== NOD1 – Nucleotide-binding oligomerization domain-containing protein 1 in Homo sapiens ==

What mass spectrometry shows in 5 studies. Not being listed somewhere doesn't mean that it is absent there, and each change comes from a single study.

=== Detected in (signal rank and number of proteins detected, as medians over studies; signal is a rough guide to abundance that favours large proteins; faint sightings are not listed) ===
- breast milk — #68 of 460 (1 study)
- skeletal muscle — #1600 of 5100 (1 study)
- iPSC-derived cardiomyocytes — #3500 of 6000 (1 study)

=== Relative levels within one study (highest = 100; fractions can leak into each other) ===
- ALL-SIL cells 100, COG-LL-356h cells 82, COG-LL-394h cells 74, PEER cells 71, down to MHH-CALL-2 cells 25

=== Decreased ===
- CHIR99021 vs untreated, in concentrated conditioned medium of human bone marrow-derived multipotent stromal cells cultured in serum-free medium: 2× (n=4)
- IFN-gamma vs untreated, in concentrated conditioned medium of human bone marrow-derived multipotent stromal cells cultured in serum-free medium: 2.2× (n=4)
- CHIR99021 plus IFN-gamma vs untreated, in concentrated conditioned medium of human bone marrow-derived multipotent stromal cells cultured in serum-free medium: 2.7× (n=4)